Title: FLRT3 (Fibronectin leucine rich transmembrane protein 3) in Sus scrofa [F1SBJ0]

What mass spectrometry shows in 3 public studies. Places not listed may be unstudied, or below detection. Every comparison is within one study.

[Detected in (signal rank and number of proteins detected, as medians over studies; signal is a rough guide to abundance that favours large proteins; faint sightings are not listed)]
  IPEC-J2 cells  no. 1000 of 2000 (1 study)
  IPEC-J2 cells (Sus scrofa with Salmonella enterica)  no. 1100 of 2100 (1 study)
  anterior pituitary cells  no. 2900 of 6400 (1 study)
  pancreas  no. 4500 of 6900 (1 study)